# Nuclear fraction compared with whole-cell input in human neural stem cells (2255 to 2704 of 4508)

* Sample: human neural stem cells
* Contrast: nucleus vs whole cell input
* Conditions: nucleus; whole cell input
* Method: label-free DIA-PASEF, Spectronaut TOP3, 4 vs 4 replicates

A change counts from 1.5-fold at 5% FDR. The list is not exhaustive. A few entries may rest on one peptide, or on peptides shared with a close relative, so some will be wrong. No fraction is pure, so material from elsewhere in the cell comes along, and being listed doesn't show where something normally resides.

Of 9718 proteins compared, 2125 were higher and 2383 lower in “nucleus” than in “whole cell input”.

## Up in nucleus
gene	factor	same_direction_in	q
ATXN7	2.4×	4/4	0.001
FIP1L1	2.4×	4/4	0.001
TICRR	2.4×	4/4	0.004
ZNF639	2.4×	4/4	0.001
GLIS2	2.4×	4/4	0.004
HNRNPD	2.4×	4/4	0.0002
YAP1	2.4×	4/4	0.003
SUPT6H	2.4×	4/4	0.0006
CENPB	2.4×	4/4	0.006
CYP4F2	2.4×	4/4	0.0003
KANSL1L	2.4×	4/4	0.01
KLF13	2.4×	4/4	0.002
TMEM214	2.4×	4/4	0.001
USP39	2.4×	4/4	0.0004
WRN	2.4×	4/4	0.006
SPOUT1	2.4×	4/4	0.002
SOX12	2.4×	4/4	0.002
BMS1	2.4×	4/4	0.006
LAS1L	2.4×	4/4	0.0004
ABLIM1	2.4×	4/4	0.001
RC3H1	2.4×	4/4	0.004
NOL9	2.4×	4/4	0.0003
ZNF513	2.4×	4/4	0.001
SIN3A	2.4×	4/4	0.004
NOP14	2.4×	4/4	0.003
ZNF706	2.4×	4/4	0.002
ZNF212	2.4×	4/4	0.008
CCDC124	2.4×	4/4	0.003
GPC4	2.4×	4/4	0.05
TP53	2.4×	4/4	0.02
THOC3	2.4×	4/4	0.006
HNRNPH2	2.4×	4/4	0.0009
NPM3	2.4×	4/4	0.0006
SMG1	2.4×	4/4	0.0005
FBXL6	2.4×	4/4	0.002
SIPA1L1	2.4×	4/4	0.002
TAF5L	2.4×	4/4	0.0003
DR1	2.4×	4/4	0.001
SOX1	2.4×	4/4	0.01
MAP1LC3A	2.4×	4/4	0.005
ARHGEF39	2.4×	4/4	0.001
HIRIP3	2.4×	4/4	0.004
TAF9	2.4×	4/4	0.01
PPP1R9A	2.4×	4/4	0.0008
CDC23	2.4×	4/4	0.002
ZNF675	2.4×	4/4	0.02
SRPX	2.4×	4/4	0.008
SIX5	2.4×	4/4	0.003
CPSF1	2.4×	4/4	0.002
ENGASE	2.4×	4/4	0.0003
ZNF865	2.4×	4/4	0.003
LEF1	2.4×	4/4	0.005
PRPF38B	2.4×	4/4	0.0002
SLC2A10	2.4×	4/4	0.001
HIVEP1	2.4×	4/4	0.003
THAP1	2.4×	4/4	0.02
FOXO3	2.4×	4/4	0.01
LRRC8B	2.4×	4/4	0.0004
NUP35	2.4×	4/4	0.0007
FBXO11	2.4×	4/4	0.001
PCF11	2.4×	4/4	0.01
U2SURP	2.4×	4/4	0.0006
REST	2.4×	4/4	0.005
SETD1B	2.4×	4/4	0.01
TMEM209	2.4×	4/4	0.0008
WIZ	2.4×	4/4	0.0005
FCF1	2.4×	4/4	0.01
ZFHX2	2.3×	4/4	0.007
CASP8AP2	2.3×	4/4	0.004
HES1	2.3×	4/4	0.02
SCAF1	2.3×	4/4	0.0007
NEXN	2.3×	4/4	0.01
FOXG1	2.3×	3/3	0.004
NFATC2IP	2.3×	4/4	0.0006
TEX30	2.3×	4/4	0.002
RB1	2.3×	4/4	0.002
PPM1D	2.3×	4/4	0.001
SPECC1	2.3×	4/4	0.002
ZMAT3	2.3×	4/4	0.005
BRMS1	2.3×	4/4	0.007
RBM19	2.3×	4/4	0.006
DDX5	2.3×	4/4	0.0002
CLK4	2.3×	4/4	0.006
EIF1	2.3×	4/4	0.003
ZNF629	2.3×	4/4	0.0004
ZNF446	2.3×	4/4	0.005
GLIS3	2.3×	4/4	0.02
ASB3	2.3×	4/4	0.002
RSL1D1	2.3×	4/4	0.01
ZIC1	2.3×	3/3	0.02
WDR89	2.3×	4/4	0.001
HDGF	2.3×	4/4	0.0004
POLR1G	2.3×	4/4	0.01
DDX47	2.3×	4/4	0.02
NOC2L	2.3×	4/4	0.003
NMNAT1	2.3×	4/4	0.0006
CSTF2T	2.3×	4/4	0.009
ZNF410	2.3×	4/4	0.002
DDX21	2.3×	4/4	0.005
BCLAF3	2.3×	4/4	0.008
NR2F1	2.3×	4/4	0.03
YLPM1	2.3×	4/4	0.0005
RBMX2	2.3×	4/4	0.001
ING1	2.3×	4/4	0.001
E2F2	2.3×	4/4	0.01
SMNDC1	2.3×	4/4	0.0004
NUP210	2.3×	4/4	0.001
CDCA7L	2.3×	4/4	0.004
CCDC71L	2.3×	4/4	0.03
POF1B	2.3×	4/4	0.01
ARHGAP22	2.3×	4/4	0.003
TEAD4	2.3×	4/4	0.003
CCNB1	2.3×	4/4	0.001
NOL4L	2.3×	4/4	0.002
MBNL1	2.3×	4/4	0.02
DAPK1	2.3×	4/4	0.002
AMOTL1	2.3×	4/4	0.001
RBBP5	2.3×	4/4	0.001
ARG1	2.3×	4/4	0.01
CDC14A	2.3×	4/4	0.003
SOX2	2.3×	4/4	0.01
SYTL4	2.3×	4/4	0.01
KIRREL2	2.3×	4/4	0.001
KIRREL1	2.3×	4/4	0.005
REXO1	2.3×	4/4	0.001
GLYR1	2.3×	4/4	0.002
ZBTB4	2.3×	4/4	0.007
PRPF18	2.3×	4/4	0.0004
SNRPA	2.3×	4/4	0.0007
ICE1	2.3×	4/4	0.004
ZNF780A	2.3×	4/4	0.003
WDR83	2.3×	4/4	0.0008
NSL1	2.3×	4/4	0.0008
NIFK	2.3×	4/4	0.005
GPC1	2.3×	4/4	0.0008
DOT1L	2.3×	4/4	0.01
ARHGAP31	2.3×	4/4	0.002
PLK1	2.3×	4/4	0.0005
SALL2	2.3×	4/4	0.03
FSD1	2.3×	4/4	0.001
LRFN4	2.3×	4/4	0.002
ZNF35	2.3×	4/4	0.003
SORBS1	2.3×	4/4	0.002
LEO1	2.3×	4/4	0.009
PHRF1	2.3×	4/4	0.002
POU3F3	2.3×	4/4	0.03
FTSJ3	2.2×	4/4	0.001
WDR76	2.2×	4/4	0.001
NHERF2	2.2×	4/4	0.007
KIAA1586	2.2×	4/4	0.007
MCPH1	2.2×	4/4	0.003
CWC25	2.2×	4/4	0.001
DUSP14	2.2×	4/4	0.001
SPTAN1	2.2×	4/4	0.0009
SLC8A2	2.2×	4/4	0.007
TSHZ2	2.2×	4/4	0.01
POLR2D	2.2×	4/4	0.003
ZNF598	2.2×	4/4	0.005
RBM17	2.2×	4/4	0.001
HOXC13	2.2×	2/2	0.04
GTF2I	2.2×	4/4	0.0007
TDP1	2.2×	4/4	0.004
HSF2	2.2×	4/4	0.001
TTF2	2.2×	4/4	0.0008
HNRNPLL	2.2×	4/4	0.0006
ZBED5	2.2×	4/4	0.0009
PAK4	2.2×	4/4	0.001
ABCC1	2.2×	4/4	0.005
SNRPC	2.2×	4/4	0.0006
COL26A1	2.2×	4/4	0.03
MSI2	2.2×	4/4	0.001
PACS2	2.2×	4/4	0.002
LZTS3	2.2×	4/4	0.01
CDC5L	2.2×	4/4	0.0006
RBM33	2.2×	4/4	0.003
UPF3B	2.2×	4/4	0.0005
BRWD1	2.2×	4/4	0.02
NXF1	2.2×	4/4	0.0007
SLX4	2.2×	4/4	0.01
DENND2B	2.2×	4/4	0.006
WHR1	2.2×	4/4	0.003
SAP30BP	2.2×	4/4	0.001
AFAP1	2.2×	4/4	0.008
BNC2	2.2×	4/4	0.03
ZNF581	2.2×	4/4	0.001
INTS8	2.2×	4/4	0.005
ARID4B	2.2×	4/4	0.0004
RAI14	2.2×	4/4	0.009
CKAP2L	2.2×	4/4	0.002
NXT2	2.2×	4/4	0.004
C3orf38	2.2×	4/4	0.002
ZBTB16	2.2×	4/4	0.02
WDR6	2.2×	4/4	0.005
ACD	2.2×	4/4	0.003
FRG1	2.2×	4/4	0.0004
NXT1	2.2×	4/4	0.0006
EIF6	2.2×	4/4	0.002
CTBP1	2.2×	4/4	0.001
ZKSCAN4	2.2×	4/4	0.004
POLG2	2.2×	4/4	0.001
RXRA	2.2×	4/4	0.004
MEIS2	2.2×	4/4	0.006
PEX2	2.2×	4/4	0.003
PALM2AKAP2	2.2×	4/4	0.02
PHF13	2.2×	4/4	0.02
CTNND1	2.2×	4/4	0.003
CCAR1	2.2×	4/4	0.004
PIAS2	2.2×	4/4	0.002
DENND2A	2.2×	4/4	0.009
BUB3	2.2×	4/4	0.0004
KLF3	2.2×	4/4	0.01
GPC2	2.2×	4/4	0.004
AFF4	2.2×	4/4	0.003
MAF	2.2×	4/4	0.04
SPTBN2	2.2×	4/4	0.001
ASH2L	2.2×	4/4	0.002
PPP1R12A	2.2×	4/4	0.01
POLE3	2.2×	4/4	0.0006
URB1	2.2×	4/4	0.006
SCAF8	2.2×	4/4	0.003
SLC26A6	2.2×	4/4	0.003
LDB1	2.2×	4/4	0.001
COL5A1	2.2×	4/4	0.01
C14orf93	2.2×	4/4	0.03

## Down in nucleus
gene	factor	same_direction_in	q
RBBP9	2.4×	4/4	0.009
EPRS1	2.4×	4/4	0.0005
ABHD11	2.4×	4/4	0.01
PPP2R3A	2.4×	4/4	0.002
RALGPS2	2.4×	4/4	0.004
EEA1	2.4×	4/4	0.001
PRCP	2.4×	4/4	0.005
ARFIP2	2.4×	4/4	0.005
TBCE	2.4×	4/4	0.004
VPS37A	2.4×	4/4	0.005
SMIM20	2.4×	4/4	0.005
ABR	2.4×	4/4	0.002
KLC4	2.4×	4/4	0.005
FKBP1A	2.4×	4/4	0.03
CTSD	2.4×	4/4	0.03
FKBP14	2.4×	4/4	0.01
ELAC2	2.4×	4/4	0.002
FPGT	2.4×	4/4	0.04
TKT	2.4×	4/4	0.01
ATP6V1H	2.4×	4/4	0.002
DSTN	2.4×	4/4	0.002
AKT3	2.4×	4/4	0.01
CRTC1	2.4×	4/4	0.007
EIF3C	2.4×	4/4	0.01
TXNDC17	2.4×	4/4	0.03
GMDS	2.4×	4/4	0.01
SARDH	2.4×	4/4	0.006
FAM117A	2.4×	4/4	0.002
EIF3E	2.4×	4/4	0.001
RABL6	2.4×	4/4	0.008
WIPF3	2.4×	4/4	0.01
ATL1	2.4×	4/4	0.0005
ASAH1	2.4×	4/4	0.01
HIKESHI	2.4×	4/4	0.002
CBL	2.4×	4/4	0.003
RPE	2.4×	4/4	0.01
AKAP5	2.4×	4/4	0.01
FAH	2.4×	4/4	0.009
RRM2B	2.4×	4/4	0.001
FABP5	2.4×	4/4	0.03
ATP5IF1	2.4×	4/4	0.006
CNOT10	2.4×	4/4	0.0004
RPS29	2.4×	4/4	0.0007
BLOC1S2	2.4×	4/4	0.002
PSMG1	2.4×	4/4	0.002
HEXIM1	2.4×	4/4	0.003
RPS27A	2.4×	4/4	0.0003
AIMP1	2.4×	4/4	0.0004
KLHL25	2.4×	4/4	0.02
KLC1	2.4×	4/4	0.0006
CSTB	2.4×	4/4	0.008
EIF3L	2.4×	4/4	0.002
EIF3K	2.4×	4/4	0.002
CCT7	2.4×	4/4	0.002
NT5DC2	2.3×	4/4	0.0005
H6PD	2.3×	4/4	0.003
WRNIP1	2.3×	4/4	0.002
UBXN2B	2.3×	4/4	0.008
AGFG2	2.3×	3/3	0.01
PREP	2.3×	4/4	0.005
PTGES3	2.3×	4/4	0.002
AFTPH	2.3×	4/4	0.003
KXD1	2.3×	4/4	0.002
DFFB	2.3×	4/4	0.01
BLOC1S1	2.3×	4/4	0.002
MRPS5	2.3×	4/4	0.001
TUBB2A	2.3×	4/4	0.01
EXOC7	2.3×	4/4	0.001
C11orf68	2.3×	4/4	0.007
SDSL	2.3×	4/4	0.03
ECH1	2.3×	4/4	0.01
MON2	2.3×	4/4	0.002
REEP5	2.3×	4/4	0.005
PSMG2	2.3×	4/4	0.003
CRK	2.3×	4/4	0.01
GPN1	2.3×	4/4	0.001
HMCN2	2.3×	4/4	0.01
SLC35B2	2.3×	4/4	0.0006
P4HB	2.3×	4/4	0.007
FPGS	2.3×	4/4	0.003
GCAT	2.3×	4/4	0.001
CCS	2.3×	4/4	0.007
PPP6R3	2.3×	4/4	0.008
PPP6R1	2.3×	4/4	0.001
XPO4	2.3×	4/4	0.005
TUBA1C	2.3×	4/4	0.001
C11orf54	2.3×	4/4	0.02
TEX9	2.3×	4/4	0.01
OSBPL1A	2.3×	4/4	0.0004
UBE2M	2.3×	4/4	0.009
NME2	2.3×	4/4	0.01
SLC7A6OS	2.3×	4/4	0.005
CIAO2B	2.3×	4/4	0.001
APAF1	2.3×	4/4	0.004
EARS2	2.3×	4/4	0.001
GON7	2.3×	3/3	0.006
GCLM	2.3×	4/4	0.01
UBE2T	2.3×	4/4	0.008
NFKBIB	2.3×	3/3	0.007
SDR39U1	2.3×	4/4	0.002
EIF3F	2.3×	4/4	0.002
EIF3M	2.3×	4/4	0.002
PDCD4	2.3×	4/4	0.04
TBC1D9B	2.3×	4/4	0.0008
MAP2K6	2.3×	4/4	0.005
DPYSL2	2.3×	4/4	0.006
RPS15	2.3×	4/4	0.0005
MRPL24	2.3×	4/4	0.0008
TOR1A	2.3×	4/4	0.005
SERPINB6	2.3×	4/4	0.008
AK4	2.3×	4/4	0.03
LRRC42	2.3×	4/4	0.005
RAP1GDS1	2.3×	4/4	0.0009
SWAP70	2.3×	4/4	0.01
AKT1	2.3×	4/4	0.01
ARL5B	2.3×	4/4	0.002
GRPEL2	2.3×	4/4	0.007
USP15	2.3×	4/4	0.01
TCP11L1	2.3×	4/4	0.002
WASHC2A	2.3×	4/4	0.004
DARS1	2.3×	4/4	0.001
SHMT1	2.3×	4/4	0.005
ASNS	2.3×	4/4	0.001
PALD1	2.3×	4/4	0.004
GSTT1	2.3×	4/4	0.008
ACOT13	2.3×	4/4	0.004
GNS	2.3×	4/4	0.006
RPL28	2.3×	4/4	0.0004
PDP1	2.3×	4/4	0.005
ARHGEF7	2.3×	4/4	0.0004
EIF3A	2.3×	4/4	0.002
INPPL1	2.3×	4/4	0.003
AP3S2	2.3×	4/4	0.004
KIF5B	2.3×	4/4	0.0009
HRH4	2.3×	4/4	0.001
EIF2B4	2.3×	4/4	0.001
KIF21A	2.3×	4/4	0.002
THOP1	2.3×	4/4	0.002
TARS1	2.3×	4/4	0.002
MON1A	2.3×	4/4	0.02
MAPK8	2.3×	4/4	0.002
USP28	2.3×	4/4	0.002
SMCR8	2.3×	4/4	0.004
ECHDC1	2.3×	4/4	0.003
UBE2D2	2.3×	4/4	0.002
EPHX1	2.3×	4/4	0.002
AP1B1	2.3×	4/4	0.001
MAGED1	2.3×	4/4	0.0005
GDI2	2.3×	4/4	0.008
EDC3	2.3×	4/4	0.0006
POFUT1	2.3×	4/4	0.002
HK2	2.3×	4/4	0.007
SPR	2.3×	4/4	0.007
AP5Z1	2.3×	4/4	0.002
RASSF2	2.3×	4/4	0.03
RNF214	2.3×	4/4	0.003
UBFD1	2.3×	4/4	0.01
IFIT5	2.3×	4/4	0.003
IMPACT	2.3×	4/4	0.003
EIF4E	2.3×	4/4	0.0009
RABAC1	2.3×	4/4	0.003
TKFC	2.3×	4/4	0.009
PABPC4	2.3×	4/4	0.0008
VHL	2.3×	3/3	0.02
VPS35	2.3×	4/4	0.003
TRAPPC6B	2.3×	4/4	0.002
COMMD8	2.3×	4/4	0.006
RPIA	2.3×	4/4	0.01
RPS11	2.3×	4/4	0.0008
DDI2	2.3×	4/4	0.008
QARS1	2.3×	4/4	0.0004
RPS4Y2	2.3×	3/3	0.003
DOP1B	2.2×	4/4	0.007
RPL17	2.2×	4/4	0.0003
ACADVL	2.2×	4/4	0.008
LDHB	2.2×	4/4	0.01
NUBPL	2.2×	4/4	0.002
WDR62	2.2×	4/4	0.005
MTHFD1L	2.2×	4/4	0.001
HGS	2.2×	4/4	0.006
ANP32E	2.2×	4/4	0.006
RANBP10	2.2×	4/4	0.003
GSTM4	2.2×	2/2	0.006
VPS13C	2.2×	4/4	0.002
ADA	2.2×	4/4	0.006
RPL10	2.2×	4/4	0.0003
GINS4	2.2×	4/4	0.006
COA7	2.2×	4/4	0.003
SPART	2.2×	4/4	0.007
MRPS15	2.2×	4/4	0.0004
POMP	2.2×	3/3	0.02
INPP5K	2.2×	4/4	0.003
DPP7	2.2×	4/4	0.006
TRMT5	2.2×	4/4	0.003
NADSYN1	2.2×	4/4	0.002
AP1G1	2.2×	4/4	0.0007
RTN4	2.2×	4/4	0.02
ACTR1B	2.2×	4/4	0.002
PTOV1	2.2×	4/4	0.004
CRIP2	2.2×	4/4	0.003
PDLIM5	2.2×	4/4	0.009
CHML	2.2×	4/4	0.004
SH3BP5L	2.2×	4/4	0.003
PSME3IP1	2.2×	4/4	0.02
CHCHD3	2.2×	4/4	0.006
PBDC1	2.2×	4/4	0.009
FUZ	2.2×	2/2	0.02
CNOT6	2.2×	4/4	0.01
ATPAF1	2.2×	4/4	0.002
RBM12	2.2×	4/4	0.005
COMMD4	2.2×	4/4	0.002
HSPH1	2.2×	4/4	0.003
OXNAD1	2.2×	4/4	0.002
EIF2B1	2.2×	4/4	0.005
LDAF1	2.2×	2/2	0.03
FXN	2.2×	4/4	0.02
ARF1	2.2×	3/3	0.02
WASL	2.2×	4/4	0.002
DBI	2.2×	4/4	0.03
TRAPPC3	2.2×	4/4	0.004
EXOC6B	2.2×	4/4	0.01
HYOU1	2.2×	4/4	0.004
NFKB2	2.2×	4/4	0.007
SLC25A29	2.2×	4/4	0.001
MAP2K1	2.2×	4/4	0.006
LARP1	2.2×	4/4	0.002